**TPI1 – Triosephosphate isomerase in Felis catus [M3X9A1]**

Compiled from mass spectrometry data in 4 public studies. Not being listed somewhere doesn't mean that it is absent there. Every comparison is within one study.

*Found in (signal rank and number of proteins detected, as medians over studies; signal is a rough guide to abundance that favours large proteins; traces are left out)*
skeletal muscle | no. 37 of 2100 (1 study)
heart | no. 32 of 530 (1 study)
oocytes | no. 200 of 3200 (1 study)
connective tissue | no. 760 of 1800 (1 study)
blood serum | no. 1100 of 1600 (1 study)